## fdoH, Formate dehydrogenase iron-sulfur subunit in Pseudomonas putida

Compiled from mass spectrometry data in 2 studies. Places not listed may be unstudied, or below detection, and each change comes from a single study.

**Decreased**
Pseudomonas putida KT2440 strain HGL0496 cultured in M9 glucose medium; isoprenol vs no isoprenol: 2.1x (n=3)
Pseudomonas putida KT2440 strain HGL0500 cultured in M9 glucose medium; isoprenol vs no isoprenol: 2.2x (n=3)
Pseudomonas putida KT2440 CRISPRi strains engineered for isoprenol production; CRISPRi PP_0368+PP_0751+PP_4189 vs control strain: 2.2x (n=3)
Pseudomonas putida KT2440 CRISPRi strains engineered for isoprenol production; CRISPRi PP_0812+PP_0815+PP_2136 vs control strain: 2x (n=3)